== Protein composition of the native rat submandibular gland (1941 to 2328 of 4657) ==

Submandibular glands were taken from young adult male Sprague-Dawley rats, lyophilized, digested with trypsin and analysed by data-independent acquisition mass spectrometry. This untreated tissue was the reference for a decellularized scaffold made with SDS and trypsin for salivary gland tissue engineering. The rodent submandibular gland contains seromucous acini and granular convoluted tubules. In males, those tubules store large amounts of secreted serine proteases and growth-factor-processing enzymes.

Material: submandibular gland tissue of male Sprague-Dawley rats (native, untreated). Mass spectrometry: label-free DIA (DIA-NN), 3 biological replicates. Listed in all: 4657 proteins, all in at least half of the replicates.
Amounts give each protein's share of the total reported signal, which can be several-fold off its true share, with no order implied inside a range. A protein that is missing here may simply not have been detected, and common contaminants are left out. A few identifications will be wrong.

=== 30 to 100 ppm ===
2510039O18Rikl (RIKEN cDNA 2510039O18 gene like) [A0A8I5ZM35]
Aarsd1 (Alanyl-tRNA editing protein Aarsd1) [Q5XI97]
Abca8a (ATP-binding cassette, subfamily A (ABC1), member 8a) [D3ZCF8]
Abcb7 (Iron-sulfur clusters transporter ABCB7, mitochondrial) [Q704E8]
Abcf2 (ATP binding cassette subfamily F member 2) [A0A096MIV5]
Abhd16a (Phosphatidylserine lipase ABHD16A) [Q6MG55]
Acaa1a (3-ketoacyl-CoA thiolase A, peroxisomal) [P21775]
Acp6 (Acid phosphatase 6, lysophosphatidic) [Q4FZU0]
Acsf3 (Acyl-CoA synthetase family member 3) [D3ZUX7]
Acss2 (Propionate--CoA ligase) [A0A8I6AD12]
Actr10 (Actin related protein 10) [A0A8I6ARS3]
Ada (Adenosine deaminase) [Q920P6]
Add1 (Alpha-adducin) [Q63028]
Adprs (ADP-ribosylhydrolase ARH3) [B0K017]
Afg3l2 (AFG3 like matrix AAA peptidase subunit 2) [F1LN92]
Agk (Acylglycerol kinase, mitochondrial) [D3Z9L0]
Agt (Angiotensinogen) [P01015]
Akap9 (A-kinase anchoring protein 9) [A0A8I5ZWI9]
Aldh16a1 (Aldehyde dehydrogenase family 16 member A1) [Q3T1L0]
Aldh3a1 (Aldehyde dehydrogenase, dimeric NADP-preferring) [P11883]
Alg6 (Dolichyl pyrophosphate Man9GlcNAc2 alpha-1,3-glucosyltransferase) [Q3T1L5]
Amt (Aminomethyltransferase) [A0A8I6A0K6]
Aox3 (Aldehyde oxidase 3) [Q5QE80]
Ap2a1 (AP-2 complex subunit alpha) [A0A8I5ZVC3]
Apip (Methylthioribulose-1-phosphate dehydratase) [D3ZUI1]
App (Amyloid-beta precursor protein) [P08592]
Arfgap2 (ADP-ribosylation factor GTPase-activating protein 2) [Q3MID3]
Arfgef1 (Brefeldin A-inhibited guanine nucleotide-exchange protein 1) [D4A631]
Arhgef1 (Rho guanine nucleotide exchange factor 1) [Q9Z1I6]
Arhgef10l (Rho guanine nucleotide exchange factor 10-like protein) [M0RAV6]
Arl8b (ADP-ribosylation factor-like protein 8B) [Q66HA6]
Armc1 (Armadillo repeat-containing protein 1) [B0BN83]
Arpin (Arpin) [D4A1B2]
Asah1 (Acid ceramidase) [Q6P7S1]
Atad3a (ATPase family AAA domain-containing protein 3A) [Q3KRE0]
Atl3 (Atlastin-3) [Q0ZHH6]
Atp2b1 (Plasma membrane calcium-transporting ATPase 1) [P11505]
Atp6v0a1 (V-type proton ATPase 116 kDa subunit a 1) [P25286]
Atp6v0a2 (V-type proton ATPase subunit a) [Q2I6B1]
B2m (Beta-2-microglobulin) [P07151]
Bckdk (Branched-chain alpha-ketoacid dehydrogenase kinase) [Q00972]
Bcl2l14 (Apoptosis facilitator Bcl-2-like protein 14) [Q6AYK4]
Blvra (Biliverdin reductase A) [P46844]
Bsnd (Barttin) [Q8R2H3]
C4b (Complement C4B) [Q6MG90]
C5h9orf152 (Similar to human chromosome 9 open reading frame 152) [D4A4N9]
C9 (Complement component C9) [Q62930]
Ca8 (Carbonic anhydrase-related protein) [Q5PPN4]
Cadm4 (Cell adhesion molecule 4) [Q1WIM1]
Cadps2 (Calcium dependent secretion activator 2) [A0A8I5ZKA3]
Cant1 (Soluble calcium-activated nucleotidase 1) [Q8K4Y7]
Cav2 (Caveolin-2) [Q2IBC5]
Cc2d1a (Coiled-coil and C2 domain-containing protein 1A) [Q66HA5]
Ccdc22 (Coiled-coil domain-containing protein 22) [P86182]
Ccdc43 (Coiled-coil domain-containing protein 43) [Q5BK07]
Cct3 (T-complex protein 1 subunit gamma) [Q6P502]
Cdh13 (Cadherin-13) [Q8R490]
Celf1 (CUGBP Elav-like family member 1) [Q4QQT3]
Cers2 (Ceramide synthase 2) [G3V8V4]
Cfh (Complement factor H) [G3V9R2]
Cgn (Cingulin) [A0A8I6A4L9]
Chchd10 (Coiled-coil-helix-coiled-coil-helix domain containing 10) [Q63ZY8]
Ciapin1 (Anamorsin) [Q5XID1]
Cisd1 (CDGSH iron-sulfur domain-containing protein 1) [B0K020]
Cldn10 (Claudin 10) [G3V7A9]
Cldn3 (Claudin-3) [Q63400]
Clec2d11 (C-type lectin domain family 2 member D11) [Q0H8B9]
Clip1 (CAP-Gly domain-containing linker protein 1) [Q9JK25]
Clpx (ATP-dependent clpX-like chaperone, mitochondrial) [Q5U2U0]
Cluh (Clustered mitochondria protein homolog) [A0A0U1RRV5]
Cnot1 (CCR4-NOT transcription complex subunit 1) [A0A8I6AG10]
Coasy (Bifunctional coenzyme A synthase) [Q5XIA5]
Cog2 (Conserved oligomeric Golgi complex subunit 2) [D3ZT01]
Coro1c (Coronin) [G3V624]
Cotl1 (Coactosin-like protein) [B0BNA5]
Crkl (Crk-like protein) [Q5U2U2]
Cse1l (Exportin-2) [D3ZPR0]
Csnk2a1 (Casein kinase II subunit alpha) [P19139]
Cstf3 (Cleavage stimulation factor subunit 3) [F1M4W7]
Ctla2a (Cytotoxic T lymphocyte-associated protein 2 alpha) [A0A8I6A3W4]
Ctsh (Pro-cathepsin H) [P00786]
Cyrib (CYFIP related Rac1 interactor B) [A0A0G2JXI6]
Dap3 (Small ribosomal subunit protein mS29) [A0A8I6GLX9]
Dbnl (Drebrin-like protein) [Q9JHL4]
Dcps (m7GpppX diphosphatase) [Q8K4F7]
Dctn6 (Dynactin subunit 6) [A0A8I5Y4I3]
Ddx21 (Nucleolar RNA helicase 2) [Q3B8Q1]
Dguok (Deoxyguanosine kinase) [A0A0G2K478]
Dhx29 (ATP-dependent RNA helicase DHX29) [D3ZHW0]
Dip2b (Disco-interacting protein 2 homolog B) [A0A0G2JY22]
Dkc1 (H/ACA ribonucleoprotein complex subunit DKC1) [P40615]
Dlgap4 (Disks large-associated protein 4) [P97839]
Dnajb4 (DnaJ heat shock protein family (Hsp40) member B4) [Q5XIP0]
Dnajc5 (DnaJ homolog subfamily C member 5) [P60905]
Dnajc7 (DnaJ homolog subfamily C member 7) [A0A0G2K435]
Dpp4 (Dipeptidyl peptidase 4) [P14740]
Drg2 (Developmentally-regulated GTP-binding protein 2) [A0A8I5ZWK0]
Duox2 (Dual oxidase 2) [Q9ES45]
Dynlrb1 (Dynein light chain roadblock-type 1) [P62628]
Dynlt3 (Dynein light chain Tctex-type 3) [F7FAB7]
Ecpas (Proteasome adapter and scaffold protein ECM29) [A0A8I6AH81]
Edc4 (Enhancer of mRNA-decapping protein 4) [Q3ZAV8]
Eea1 (Early endosome antigen 1) [A0A8I6A8E0]
Egfr (Receptor protein-tyrosine kinase) [A0A8I5ZQB9]
Eif1 (Eukaryotic translation initiation factor 1, pseudogene 8) [A0A8I6AB39]
Eif2s3y (Eukaryotic translation initiation factor 2 subunit 3, Y-linked) [C9WPN6]
Eif3k (Eukaryotic translation initiation factor 3 subunit K) [A0A0G2JU77]
Eif4a3 (Eukaryotic initiation factor 4A-III) [Q3B8Q2]
Eipr1 (EARP and GARP complex-interacting protein 1) [Q5PPK9]
Elac2 (Zinc phosphodiesterase ELAC protein 2) [Q8CGS5]
Emc10 (ER membrane protein complex subunit 10) [Q6AYH6]
Emd (Emerin) [Q63190]
Endog (Endonuclease) [A6JTV7]
ENSRNOG00000067273 [A0A8I5Y130]
Eps15l1 (Epidermal growth factor receptor substrate 15-like 1) [A0A8I6A726]
Erbin (Erbb2 interacting protein) [A0A8I5ZN42]
Ergic2 (Endoplasmic reticulum-Golgi intermediate compartment protein) [A0A0G2JYN4]
Esyt2 (Extended synaptotagmin-2) [A0A8I6A660]
F11r (Junctional adhesion molecule A) [Q9JHY1]
F2 (Prothrombin) [P18292]
Faf1 (FAS-associated factor 1) [Q924K2]
Fbxo6 (F-box only protein 6) [Q923V4]
Fech (Ferrochelatase) [A0A8I5ZR41]
Fen1 (Flap endonuclease 1) [Q5XIP6]
Fip1l1 (Pre-mRNA 3'-end-processing factor FIP1) [Q5U317]
Flot1 (Flotillin-1) [Q9Z1E1]
Fn1 (Fibronectin) [P04937]
Fndc3b (Fibronectin type III domain containing 3B) [D4A0W7]
Fry (FRY microtubule binding protein) [A0A096MKB4]
Fuca1 (Tissue alpha-L-fucosidase) [P17164]
Fut2 (Galactoside alpha-(1,2)-fucosyltransferase 2) [Q10984]
G3bp2 [F7F5P9]
Gaa (Lysosomal alpha-glucosidase) [Q6P7A9]
Galnt6 (Polypeptide N-acetylgalactosaminyltransferase) [D4A864]
Gapvd1 (GTPase activating protein and VPS9 domains 1) [A0A8I5Y674]
Gcat (Glycine C-acetyltransferase) [A0A0G2K2Q2]
Gclc (Glutamate--cysteine ligase catalytic subunit) [P19468]
Gde1 (Glycerophosphodiester phosphodiesterase 1) [Q9JL55]
Gla (Alpha-galactosidase) [D3ZJF9]
Gnai2 (Guanine nucleotide-binding protein G(i) subunit alpha-2) [P04897]
Gnpda1 (Glucosamine-6-phosphate isomerase) [A0A8I6AB87]
Golga3 (Golgin A3) [D3ZLD5]
Golph3 (Golgi phosphoprotein 3) [Q9ERE4]
Golph3l (Golgi phosphoprotein 3-like) [Q66H74]
Gorasp1 (Golgi reassembly-stacking protein 1) [O35254]
Gosr2 (Golgi SNAP receptor complex member 2) [O35165]
Gphn (Gephyrin) [Q03555]
Gps1 (COP9 signalosome complex subunit 1) [P97834]
Grb2 (Growth factor receptor-bound protein 2) [P62994]
Grn (Progranulin) [P23785]
Gsk3b (Glycogen synthase kinase-3 beta) [P18266]
Hdac1 (Histone deacetylase 1) [Q4QQW4]
Hdgfl2 (Hepatoma-derived growth factor-related protein 2) [Q925G1]
Herpud1 (Homocysteine inducible ER protein with ubiquitin like domain 1) [A0A8I6B3C5]
Hgsnat (Heparan-alpha-glucosaminide N-acetyltransferase) [A0A8I5ZT54]
Hip1r (Huntingtin interacting protein 1 related) [F1LML7]
Hmgb3 (High mobility group box 3 like 1) [A0A0G2JVF5]
Hmox2 (Heme oxygenase 2) [P23711]
Hnrnpll (Heterogeneous nuclear ribonucleoprotein L-like) [D4A3E1]
Iah1 (Isoamyl acetate-hydrolyzing esterase 1 homolog) [Q711G3]
ifitm3 (Interferon-induced transmembrane protein 3) [P26376]
Inpp5f (Inositol polyphosphate-5-phosphatase F) [A0A8I5ZLP4]
Isca2 (Iron-sulfur cluster assembly 2) [D4A4L5]
Itih2 (Inter-alpha-trypsin inhibitor heavy chain 2) [A0A8I5ZVC4]
Itih4 (Inter-alpha-trypsin inhibitor heavy chain 4) [Q5EBC0]
Itpr3 (Inositol 1,4,5-trisphosphate-gated calcium channel ITPR3) [Q63269]
Itprid2 (ITPR interacting domain containing 2) [D3ZLC3]
Klc1 (Kinesin light chain 1) [P37285]
Kpna6 (Importin subunit alpha) [A0A0G2JZS1]
L2hgdh (L-2-hydroxyglutarate dehydrogenase, mitochondrial) [D3ZVS2]
Lactb (Serine beta-lactamase-like protein LACTB, mitochondrial) [D3ZFJ6]
Lama4 (Laminin subunit alpha-4) [F1LTF8]
Lamc3 (Laminin subunit gamma 3) [A0A0G2K023]
Lgalsl (Galectin) [A0A8I6ABY4]
Llgl2 (LLGL scribble cell polarity complex component 2) [A0A0G2JU05]
Lnpk [A0A8I6AVM8]
Lpcat3 (Lysophospholipid acyltransferase 5) [Q5FVN0]
Lratd2 (LRAT domain containing 2) [D3ZV96]
Lsm14a (LSM14A mRNA processing body assembly factor) [A0A096MJY7]
Lsm2 (LSM2 homolog, U6 small nuclear RNA and mRNA degradation associated) [A0A0G2K8Q7]
Lsm4 [D4A2C6]
Man1a2 (alpha-1,2-Mannosidase) [A0A8I6ANZ7]
Map4k4 (non-specific serine/threonine protein kinase) [A0A0G2K7W4]
Map7 (Microtubule-associated protein 7) [F1MA82]
Mcts1 (Malignant T-cell-amplified sequence 1) [Q4G009]
Metap1 (Methionine aminopeptidase) [D3ZE72]
Mpp7 (MAGUK p55 subfamily member 7) [Q5U2Y3]
Mrc1 (Macrophage mannose receptor 1) [A0A8I5XVS2]
Mrps5 (Small ribosomal subunit protein uS5m) [A0A0G2K591]
Mt-nd5 (NADH-ubiquinone oxidoreductase chain 5) [P11661]
Mtor (Serine/threonine-protein kinase mTOR) [P42346]
Mvb12a (Multivesicular body subunit 12A) [Q6P777]
Mybbp1a (Myb-binding protein 1A) [O35821]
Myo10 (Unconventional myosin-X) [D3ZJP6]
Myo18a (Unconventional myosin-XVIIIa) [D3ZFD0]
Myo5c (Myosin VC) [F1M111]
Nadk2 (NAD kinase 2, mitochondrial) [Q1HCL7]
Nae1 (NEDD8-activating enzyme E1 regulatory subunit) [Q9Z1A5]
Nampt (Nicotinamide phosphoribosyltransferase) [Q80Z29]
Nasp (Nuclear autoantigenic sperm protein) [Q66HD3]
Nbeal2 (Neurobeachin-like 2) [A0A8I6A0G8]
Nceh1 (Neutral cholesterol ester hydrolase 1) [B2GV54]
Nck2 (Cytoplasmic protein) [D4A3M8]
Nckap1 (Nck-associated protein 1) [P55161]
Ndufa6 (NADH dehydrogenase [ubiquinone] 1 alpha subcomplex subunit 6) [D4A3V2]
Ndufs8 (NADH dehydrogenase [ubiquinone] iron-sulfur protein 8, mitochondrial) [A0A8I6AL00]
Necap2 (Adaptin ear-binding coat-associated protein 2) [Q6P756]
Nelfcd (Negative elongation factor complex member C/D) [A0A8I6B5Y3]
Nfib [A0A8I6AFY4]
Nfs1 (Cysteine desulfurase) [Q99P39]
Niban1 (Protein Niban 1) [Q9ESN0]
Nme3 (Nucleoside diphosphate kinase) [G3V816]
Nmt1 (Glycylpeptide N-tetradecanoyltransferase 1) [Q8K1Q0]
Nop56 (Nucleolar protein 56) [Q4KLK7]
Npc2 (NPC intracellular cholesterol transporter 2) [F7FJQ3]
Nras (GTPase NRas) [Q04970]
Nsun2 (tRNA (cytosine(34)-C(5))-methyltransferase) [D4A3S8]
Nt5dc2 (5'-nucleotidase domain-containing protein 2) [Q6Q0N3]
Ntpcr (Nucleoside-triphosphatase, cancer-related) [A0A8I6A3A7]
Nudcd1 (NudC domain-containing protein 1) [A0A8I6AGF4]
Nudcd2 (NudC domain-containing protein 2) [Q5M823]
Nup155 (Nuclear pore complex protein Nup155) [P37199]
Nup160 (Nucleoporin 160) [D3ZBL6]
Nup62 (Nuclear pore glycoprotein p62) [P17955]
Nup98 (Nuclear pore complex protein Nup98-Nup96) [P49793]
Ocln (Occludin) [Q6P6T5]
Opa1 (Dynamin-like GTPase OPA1, mitochondrial) [Q2TA68]
Osbpl8 (Oxysterol-binding protein) [A0A0G2JXN8]
Osgep (tRNA N6-adenosine threonylcarbamoyltransferase) [Q9WVS2]
P20759 (Ig gamma-1 chain C region)
P4ha1 (Prolyl 4-hydroxylase subunit alpha-1) [P54001]
Paip2b (Poly(A) binding protein interacting protein 2B) [D4AAB9]
Palmd (Palmdelphin) [Q4KM62]
Parp1 (Poly [ADP-ribose] polymerase 1) [P27008]
Parp3 (Poly [ADP-ribose] polymerase) [A0A8J8XBZ3]
Parva (Alpha-parvin) [Q9HB97]
Patj (InaD-like protein) [F1MAD2]
Pawr (PRKC apoptosis WT1 regulator protein) [Q62627]
Pbdc1 (Polysaccharide biosynthesis domain containing 1) [A0A8I6AQ18]
Pcyox1 (Prenylcysteine oxidase 1) [Q99ML5]
Pcyox1l (Pcyox1l protein) [B5DEI0]
Pdcd5 (Programmed cell death protein 5) [D4ADF5]
Pdcd6 (Programmed cell death protein 6) [G3V7W1]
Pdlim4 (PDZ and LIM domain protein 4) [P36202]
Pfkl (ATP-dependent 6-phosphofructokinase, liver type) [P30835]
Pfkp (ATP-dependent 6-phosphofructokinase, platelet type) [P47860]
Phf5a (PHD finger-like domain-containing protein 5A) [P83871]
Pick1 (PRKCA-binding protein) [Q9EP80]
Pip4k2c (Phosphatidylinositol 5-phosphate 4-kinase type-2 gamma) [O88370]
Pitpnb (Phosphatidylinositol transfer protein beta isoform) [P53812]
Pkn1 (Serine/threonine-protein kinase N1) [Q63433]
Plekhf1 (Pleckstrin homology domain-containing family F member 1) [Q68FU1]
Plpbp (Pyridoxal phosphate homeostasis protein) [D3ZCA0]
Pls3 (Plastin-3) [Q63598]
Plscr4 (Phospholipid scramblase) [G3V719]
Plvap (Plasmalemma vesicle-associated protein) [Q9WV78]
Pm20d2 (Xaa-Arg dipeptidase) [D4AAB5]
Pofut1 (GDP-fucose protein O-fucosyltransferase 1) [Q6EV70]
Poldip2 (Polymerase delta-interacting protein 2) [E9PT51]
Ppm1b (Protein phosphatase 1B) [P35815]
Ppme1 (Protein phosphatase methylesterase 1) [Q4FZT2]
Ppp1ca (Serine/threonine-protein phosphatase PP1-alpha catalytic subunit) [P62138]
Ppp1r12a (Protein phosphatase 1 regulatory subunit 12A) [Q10728]
Ppp1r13l (Protein phosphatase 1, regulatory subunit 13 like) [F1LW07]
Ppp2r2a (Serine/threonine-protein phosphatase 2A 55 kDa regulatory subunit B alpha isoform) [P36876]
Ppp2r5d (Serine/threonine-protein phosphatase 2A 56 kDa regulatory subunit) [A0A8I6A6K6]
Ppp6r3 (Protein phosphatase 6, regulatory subunit 3) [D3ZBT9]
Prep (Prolyl endopeptidase) [O70196]
Prkra (Interferon-inducible double-stranded RNA-dependent protein kinase activator A) [Q4V8C7]
Prpf8 (Pre-mRNA-processing-splicing factor 8) [G3V6H2]
Prph (Peripherin) [P21807]
Prrc2c (Proline-rich coiled-coil 2C) [A0A8I6G6W8]
Psap (Prosaposin) [P10960]
Psmb8 (Proteasome subunit beta type-8) [P28064]
Psmc4 (26S proteasome regulatory subunit 6B) [Q63570]
Psmd9 (26S proteasome non-ATPase regulatory subunit 9) [Q9WTV5]
Psme2 (Proteasome activator complex subunit 2) [Q63798]
Ptk7 (Inactive tyrosine-protein kinase 7) [A0A8I6AKN3]
Ptrh2 [Q5XI86]
Pycr2 (Pyrroline-5-carboxylate reductase 2) [Q6AY23]
Pym1 (PYM homolog 1, exon junction complex associated factor) [A0A8I6GKW1]
Rab10 (Ras-related protein Rab-10) [P35281]
Rab14 (Ras-related protein Rab-14) [P61107]
Rab27a (Ras-related protein Rab-27A) [P23640]
Ranbp3 (Ran-binding protein 3) [A0A8I5ZVI9]
Rap1b (Ras-related protein Rap-1b) [Q62636]
Rap1gap (Rap1 GTPase-activating protein) [F1LV89]
Raver1 (Ribonucleoprotein PTB-binding 1) [Q5XI28]
Rcc1 (Regulator of chromosome condensation 1) [A0A0G2K7T1]
Rela (Transcription factor p65) [Q7TQN4]
Rhpn2 (Rhophilin-2) [D4A8N7]
Rnaset2 (Ribonuclease T2) [D3ZCH6]
Rock1 (Rho-associated protein kinase 1) [Q63644]
Rprd1b (Regulation of nuclear pre-mRNA domain-containing protein) [B5DEK0]
Rtca (RNA 3'-terminal phosphate cyclase) [Q68FS8]
Rufy1 (RUN and FYVE domain-containing protein 1) [F1LR42]
Ruvbl1 (RuvB-like 1) [P60123]
Rwdd1 (RWD domain-containing protein 1) [Q99ND9]
S100a10 (Protein S100-A10) [P05943]
S100a16 (Protein S100-A16) [A6J6P2]
Sbds (Ribosome maturation protein SBDS) [Q5RK30]
Scamp2 (Secretory carrier-associated membrane protein) [A0A8I6GL39]
Scrn3 (Secernin 3) [A0A0G2K189]
Sf3a3 (Splicing factor 3a, subunit 3) [Q4KLI7]
Sh3gl1 (Endophilin-A2) [O35964]
Sh3glb1 (Endophilin-B1) [Q6AYE2]
Shmt2 (Serine hydroxymethyltransferase) [Q5U3Z7]
Shtn1 (Shootin-1) [A0MZ67]
Siae (Sialate O-acetylesterase) [P82450]
Sidt1 (SID1 transmembrane family member 1) [Q6Q3F5]
Sirt5 (NAD-dependent protein deacylase sirtuin-5, mitochondrial) [Q68FX9]
Slain2 (SLAIN motif family, member 2) [A0A8I6AIE0]
Slc1a4 (Amino acid transporter) [A6JQ21]
Slc25a22 (Mitochondrial glutamate carrier 1) [A0A0G2K5L2]
Slc35e1 (Solute carrier family 35 member E1) [P0C6B1]
Slc7a5 (Large neutral amino acids transporter small subunit 1) [Q63016]
Slirp (SRA stem-loop-interacting RNA-binding protein, mitochondrial) [D4A4W6]
Smap2 (Small ArfGAP2) [A0A8J8XM71]
Smarcb1 (SWI/SNF-related matrix-associated actin-dependent regulator of chromatin subfamily B member 1) [A0A8I6AVW5]
Smu1 (WD40 repeat-containing protein SMU1) [Q99M63]
Snap23 (Synaptosomal-associated protein 23) [O70377]
Snrpa (U1 small nuclear ribonucleoprotein A) [Q5U214]
Snrpd1 (Small nuclear ribonucleoprotein Sm D1) [A6KNE7]
Sntb2 (Beta-2-syntrophin) [D3ZMX6]
Snw1 (SNW domain-containing protein 1) [D4A8G7]
Snx9 (Sorting nexin 9) [A0A8I6A3C7]
Sord (Sorbitol dehydrogenase) [P27867]
Sp100 (SP100 nuclear antigen) [A0A8I5ZMP9]
Spag9 (C-Jun-amino-terminal kinase-interacting protein 4) [A0A0G2K6E8]
Sparc (SPARC) [P16975]
Spats2l (SPATS2-like protein) [Q5U2T3]
Sra1 (Steroid receptor RNA activator 1) [Q6QGW5]
Stam2 (Signal transducing adapter molecule 2) [Q5XHY7]
Stat3 (Signal transducer and activator of transcription 3) [P52631]
Strn3 (Striatin-3) [P58405]
Stx12 (Syntaxin-12) [G3V7P1]
Stx18 (Syntaxin-18) [Q68FW4]
Stx5 (Syntaxin-5) [Q08851]
Sun2 (Sad1 and UNC84 domain containing 2) [A0A8I6A6J5]
Supt4h1 (SPT4 homolog, DSIF elongation factor subunit) [B5DEM7]
Sytl1 (Synaptotagmin-like protein 1) [A0A0G2K2R4]
Taf15 (TATA-box binding protein associated factor 15) [A0A0G2K3Z7]
Tbc1d15 (TBC1 domain family, member 15) [F7EZ89]
Tbc1d22b (TBC domain-containing protein) [A6JJV3]
Tc2n (Tandem C2 domains, nuclear) [A0A8I5Y9B0]
Tcof1 (Treacle ribosome biogenesis factor 1) [A0A8I6A9F9]
Tent5a (polynucleotide adenylyltransferase) [D3ZH34]
Tgfbi (Transforming growth factor-beta-induced protein ig-h3) [A0A8I5ZSM4]
Tha1 (Threonine aldolase 1) [A0A8I6GL69]
Thnsl2 (Threonine synthase-like 2) [Q5M7T9]
Timm17b (Translocase of inner mitochondrial membrane 17b) [A0A8J8XD91]
Timm50 (Mitochondrial import inner membrane translocase subunit TIM50) [A0A8I6AN00]
Tjp2 (Tight junction protein 2) [A0A8I6ALD4]
Tm9sf1 (Transmembrane 9 superfamily member 1) [Q66HF2]
Tmed5 (Transmembrane emp24 domain-containing protein 5) [Q6AXN3]
Tmem115 (Transmembrane protein 115) [D3ZE59]
Tmem87b (Transmembrane protein 87B) [D4A7B6]
Tmtc3 (dolichyl-phosphate-mannose--protein mannosyltransferase) [D3ZUJ8]
Tollip (Toll-interacting protein) [A2RUW1]
Tomm70 (Mitochondrial import receptor subunit TOM70) [Q75Q39]
Top1mt (DNA topoisomerase I, mitochondrial) [Q6IM78]
Trabd (TraB domain containing) [D3ZML4]
Tsc22d1 (TSC22 domain family protein 1) [P62501]
Tsg101 (Tumor susceptibility gene 101 protein) [Q6IRE4]
Tsr2 (Pre-rRNA-processing protein TSR2 homolog) [A0A8I5ZLR7]
Tubb6 (Tubulin beta chain) [A6IXU7]
Tvp23b (Golgi apparatus membrane protein TVP23 homolog) [A0A8I5ZVP7]
Txndc12 (Thioredoxin domain-containing protein 12) [Q498E0]
Txnrd1 (Thioredoxin reductase 1, cytoplasmic) [O89049]
Ubap2 (Ubiquitin-associated protein 2) [A0A0G2JYD1]
Ube2h (Ubiquitin-conjugating enzyme E2 H) [M0R4P9]
Ubqln4 (Ubiquilin-4) [D4A3P1]
Ubr2 (E3 ubiquitin-protein ligase) [A0A8I5YBG5]
Ubxn7 (UBX domain-containing protein 7) [M0R9B9]
Ufsp2 (Ufm1-specific protease 2) [Q5XIB4]
Vamp8 (Vesicle-associated membrane protein 8) [Q9WUF4]
Vill (Villin-like) [D3Z8F1]
Vmp1 (Vacuole membrane protein 1) [Q91ZQ0]
Vps18 (Vacuolar protein sorting-associated protein 18 homolog) [B5DFJ4]
Vps26b (VPS26 retromer complex component B) [B1WBS4]
Vps37c (VPS37C subunit of ESCRT-I) [B5DFF4]
Vps45 (Vacuolar protein sorting-associated protein 45) [O08700]
Vps4b (vesicle-fusing ATPase) [A0A8I6GH80]
Vrk1 (non-specific serine/threonine protein kinase) [A0A8I5XW39]
Vwa1 (von Willebrand factor A domain-containing protein 1) [Q642A6]
Zfp185 (Zinc finger protein 185) [A0A0G2JUQ6]
Zmpste24 (CAAX prenyl protease) [D4A5K6]
Zranb2 (Zinc finger Ran-binding domain-containing protein 2) [O35986]